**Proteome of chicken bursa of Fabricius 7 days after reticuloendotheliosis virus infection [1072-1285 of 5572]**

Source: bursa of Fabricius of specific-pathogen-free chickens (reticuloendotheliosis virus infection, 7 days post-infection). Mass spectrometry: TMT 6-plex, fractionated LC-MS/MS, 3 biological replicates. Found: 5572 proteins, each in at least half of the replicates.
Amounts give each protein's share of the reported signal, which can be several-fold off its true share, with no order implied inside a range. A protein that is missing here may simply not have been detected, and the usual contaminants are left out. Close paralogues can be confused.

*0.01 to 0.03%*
- Bromodomain adjacent to zinc finger domain 1A(predicted) (A0A1D5P6F2)
- Ecm29 proteasome adaptor and scaffold (A0A3Q2TUG2)
- Canalicular multispecific organic anion transporter 2 (Fragment)(predicted) (ABCC3)
- ATP binding cassette subfamily E member 1(predicted) (ABCE1)
- Abl-interactor 1, transcript variant X1 (Fragment)(predicted) (ABI1)
- Arf-GAP with coiled-coil, ANK repeat and PH domain-containing protein 2 (ACAP2)
- Acyl-CoA binding domain containing 3(predicted) (ACBD3)
- Acyl-CoA synthetase long chain family member 4 (ACSL4)
- Actin, alpha cardiac muscle 1 (ACTC1)
- Actin related protein 1A(predicted) (ACTR1A)
- S-(hydroxymethyl)glutathione dehydrogenase (ADH4)
- Protein argonaute-3 (AGO3)
- Adenylate kinase 2, mitochondrial (AK2)
- Succinate-semialdehyde dehydrogenase (ALDH5A1)
- Aldehyde dehydrogenase 6 family member A1 (ALDH6A1)
- LRRcap domain-containing protein (ANP32A)
- Annexin (ANXA7)
- Annexin (ANXA8L1)
- Apolipoprotein B (APOB)
- Rho GTPase activating protein 25(predicted) (ARHGAP25)
- ARID domain-containing protein (ARID1A)
- N-acylsphingosine amidohydrolase 1(predicted) (ASAH1)
- Asparagine synthetase [glutamine-hydrolyzing] (ASNS)
- ATPase family AAA domain containing 2 (ATAD2)
- ATP synthase subunit O, mitochondrial(predicted) (ATP5O)
- Fcf2 domain-containing protein (BCAR3)
- Branched-chain-amino-acid aminotransferase (BCAT1)
- Bridging integrator 1(predicted) (BIN1)
- B-cell linker protein (BLNK)
- Ribosome biogenesis protein BOP1 (BOP1)
- eIF5-mimic protein 1 (BZW2)
- Capping actin protein, gelsolin like (CAPG)
- Caspase-3 (CASP3)
- C-type lectin domain-containing protein (CD72)
- Hsp90 co-chaperone Cdc37 (CDC37)
- CDC42 binding protein kinase beta (CDC42BPB)
- Borealin (CDCA8)
- CBF domain-containing protein (CEBPZ)
- FoP_duplication domain-containing protein (CHTOP)
- Cytoplasmic linker associated protein 1 (CLASP1)
- Clathrin light chain (CLTB)
- Cordon-bleu WH2 repeat protein like 1 (COBLL1)
- Collagen alpha-1(XVII) chain (COL17A1)
- Collagen alpha-1(I) chain (COL1A1)
- C-terminal-binding protein 2(predicted) (CTBPL)
- Cytochrome c (CYC)
- Dolichyl-diphosphooligosaccharide--protein glycosyltransferase 48 kDa subunit (DDOST)
- ATP-dependent RNA helicase DHX30 (DHX30)
- DEAH-box helicase 8 (DHX8)
- Diaphanous related formin 2(predicted) (DIAPH2)
- DIS3 homolog, exosome endoribonuclease and 3-5 exoribonuclease (DIS3)
- DnaJ-like protein subfamily C member 2(predicted) (DNAJC2)
- Desmocollin-1 (Fragment)(predicted) (DSC1)
- Deoxyuridine 5-triphosphate nucleotidohydrolase (DUT)
- Eukaryotic elongation factor 2 kinase (EEF2K)
- Tr-type G domain-containing protein (EFL1)
- Eukaryotic translation initiation factor 3 subunit F (EIF3F)
- Eukaryotic translation initiation factor 3 subunit J (EIF3J)
- Elastin microfibril interfacer 2 (EMILIN2)
- EMAP like 4 (EML4)
- Epidermal growth factor receptor pathway substrate 15 like 1 (EPS15L1)
- Ezrin (EZR)
- RAN binding protein 2(predicted) (F1NA05)
- Ribonucloprotein (F1NII6)
- Fanconi anemia protein FANCD2(predicted) (FANCD2)
- Fibulin-1 (FBLN1)
- Fip1 domain-containing protein (FIP1L1)
- Flotillin (FLOT1)
- Fascin (FSCN1)
- pre-rRNA 2'-O-ribose RNA methyltransferase FTSJ3 (FTSJ3)
- Polypeptide N-acetylgalactosaminyltransferase (GALNT7)
- p95-APP2(predicted) (GIT2)
- Beta-galactosidase (GLB1)
- Golgin subfamily A member 2 (Fragment)(predicted) (GOLGA2)
- Golgin A5 (GOLGA5)
- Growth factor receptor-bound protein 2 (GRB2)
- Glutamine synthetase (GSL)
- Glutathione reductase (GSR)
- General transcription factor IIF subunit 2 (GTF2F2)
- Histone H2A (H2AFX)
- Histidine--tRNA ligase, cytoplasmic(predicted) (HARS)
- HBS1 like translational GTPase (HBS1L)
- HECT domain E3 ubiquitin protein ligase 1 (HECTD1)
- Beta-hexosaminidase (HEXA)
- Beta-hexosaminidase (HEXB)
- Hepatocyte growth factor-regulated tyrosine kinase substrate (HGS)
- HN1 (HN1)
- Immunoglobulin superfamily member 3 (IGSF3)
- IK cytokine(predicted) (IK)
- Elongator complex protein 1 (IKBKAP)
- Scaffold protein ILK (ILK)
- Integrator complex subunit 1 (INTS1)
- Intersectin 2 (ITSN2)
- Importin subunit alpha (KPNA2)
- Lipase maturation factor 2 (LMF2)
- Lunapark, ER junction formation factor (LNPK)
- Tripartite motif containing 28 (LOC107050474)
- Calumenin (LOC107050717)
- Coronin (LOC107056441)
- Aldo_ket_red domain-containing protein (LOC418170)
- IgGFc-binding protein (Fragment)(predicted) (LOC429249)
- Carboxylic ester hydrolase (LOC769704)
- ENTH domain-containing protein (LOC772071)
- LRR binding FLII interacting protein 1 (LRRFIP1)
- mRNA processing body assembly factor(predicted) (LSM14A)
- Lumican (LUM)
- Leucine zipper protein 1 (LUZP1)
- Amino_oxidase domain-containing protein (MAOA)
- Protein kinase domain-containing protein (MAP2K3)
- Microtubule-associated protein RP/EB family member 2 (MAPRE2)
- Microfibril associated protein 5 (MFAP5)
- Malectin (MLEC)
- Metastasis associated 1(predicted) (MTA1)
- Metadherin(predicted) (MTDH)
- Serine/threonine-protein kinase TOR (MTOR)
- Alpha-N-acetylgalactosaminidase (NAGA)
- Nuclear cap-binding protein subunit 1 (NCBP1)
- FPG_CAT domain-containing protein (NEIL1)
- NFKB repressing factor(predicted) (NKRF)
- NmrA-like family domain-containing protein 1 (NMRAL1)
- SAM_MT_RSMB_NOP domain-containing protein (NOP2)
- Nudix hydrolase domain-containing protein (NUDT21)
- WD_REPEATS_REGION domain-containing protein (NWD1)
- Oxysterol-binding protein (OSBP)
- Myosin regulatory light chain 2, smooth muscle major isoform (P02612)
- Propionyl-CoA carboxylase subunit alpha (PCCA)
- PCF11 cleavage and polyadenylation factor subunit (PCF11)
- Programmed cell death 11 (PDCD11)
- Pyruvate dehydrogenase E1 component subunit beta (PDHB)
- PDZ and LIM domain protein 3 (PDLIM3)
- PGAM family member 5, mitochondrial serine/threonine protein phosphatase (PGAM5)
- 6-phosphogluconolactonase (PGLS)
- PHD finger protein 5A(predicted) (PHF5A)
- Pleckstrin homology domain interacting protein (PHIP)
- Phosphoinositide-3-kinase regulatory subunit 1 (PIK3R1)
- Pleckstrin homology domain-containing family F member 2 (PLEKHF2)
- Perilipin (PLIN2)
- Pleiotropic regulator 1 (PLRG1)
- Plexin B2 (PLXNB2)
- N-fatty-acyl-amino acid synthase/hydrolase PM20D1 (PM20D1)
- Pinin, desmosome associated protein (PNN)
- DNA polymerase delta subunit 3 (POLD3)
- Pyrophosphatase (inorganic) 2 (PPA2)
- Peptidyl-prolyl cis-trans isomerase (PPIL1)
- Peptidylprolyl isomerase domain and WD repeat containing 1 (PPWD1)
- Peroxiredoxin (PRDX3)
- Proline and arginine rich end leucine rich repeat protein (PRELP)
- DNA primase large subunit (PRIM2)
- cAMP-dependent protein kinase catalytic subunit beta (Fragment)(predicted) (PRKACB)
- Pre-mRNA-processing factor 19 (PRPF19)
- Protein PRRC1 (PRRC1)
- Proteasome subunit alpha type (PSMA4)
- PCI domain-containing protein (PSMD3)
- VWFA domain-containing protein (PSMD4)
- Polypyrimidine tract binding protein 1(predicted) (PTBP1)
- Protein tyrosine phosphatase non-receptor type 2(predicted) (PTPN2)
- Purine rich element binding protein A (PURA)
- Pyrroline-5-carboxylate reductase (PYCR1)
- Ras-related protein Rab-18 (RAB18)
- RAD21 cohesin complex component(predicted) (RAD21)
- RanGAP1_C domain-containing protein (RANGAP1)
- RNA binding motif protein 17 (RBM17)
- RNA-binding protein 27(predicted) (RBM27)
- CAP-ZIP_m domain-containing protein (RCSD1)
- Proto-oncogene c-Rel (REL)
- Raftlin (RFTN1)
- mRNA cap guanine-N7 methyltransferase (RNMT)
- 60S ribosomal protein L11 (Fragment)(predicted) (RPL11)
- Ribosomal protein L14 (RPL14)
- Ribosomal protein lateral stalk subunit P2 (RPLP2)
- Dolichyl-diphosphooligosaccharide--protein glycosyltransferase subunit 2 (RPN2)
- Small ribosomal subunit protein uS19 (RPS15)
- Ribosomal protein S20 (RPS20)
- 40S ribosomal protein S26 (RPS26)
- Ribosomal protein S6 kinase 2 alpha (RPS6KA)
- 40S ribosomal protein S7 (RPS7)
- RRP12-like protein (RRP12)
- SAC domain-containing protein (SACM1L)
- Deoxynucleoside triphosphate triphosphohydrolase SAMHD1 (SAMHD1)
- SAM and SH3 domain containing 3(predicted) (SASH3)
- SET binding factor 1 (SBF1)
- SEC24 homolog A, COPII coat complex component(predicted) (SEC24A)
- SEL1L adaptor subunit of ERAD E3 ubiquitin ligase (SEL1L)
- TPR_REGION domain-containing protein (SGTA)
- SH3 domain-binding glutamic acid-rich-like protein (SH3BGRL)
- Solute carrier family 25 member 24 (SLC25A24)
- Solute carrier family 4 member 1 adaptor protein (SLC4A1AP)
- SWI/SNF-related matrix-associated actin-dependent regulator of chromatin subfamily A containing DEAD/H box 1 (Fragment)(predicted) (SMARCAD1)
- HMG box domain-containing protein (SMARCE1)
- Survival motor neuron domain containing 1 (SMNDC1)
- Small nuclear ribonucleoprotein Sm D3 (SNRPD3)
- Serine/arginine-rich splicing factor 7(predicted) (SRSF7L)
- Staufen double-stranded RNA binding protein 2(predicted) (STAU2)
- Serine/threonine-protein kinase 10 (STK10)
- Striatin 3 (STRN3)
- Syntaxin-binding protein 1 (STXBP1)
- Succinate--CoA ligase (SUCLA2)
- Synaptopodin 2 (SYNPO2)
- TACC_C domain-containing protein (TACC3)
- TBC1 domain family member 5 (TBC1D5)
- WD_REPEATS_REGION domain-containing protein (TBL3)
- Tuftelin-interacting protein 11 (TFIP11)
- WD_REPEATS_REGION domain-containing protein (THOC3)
- Transmembrane 9 superfamily member (TM9SF3)
- Tenascin (TNC)
- Tropomyosin 3(predicted) (TPM3)
- U2 small nuclear RNA auxiliary factor 2 (U2AF2)
- UBIQUITIN_CONJUGAT_2 domain-containing protein (UBE2N)
- Ubiquitin carboxyl-terminal hydrolase 47 (USP47)
- UTP20 small subunit processome component (UTP20)
- VPS26, retromer complex component A (VPS26A)
- Exportin-7 (XPO7)
- YLP motif containing 1 (YLPM1)
- Zinc finger MYND-type containing 8 (ZMYND8)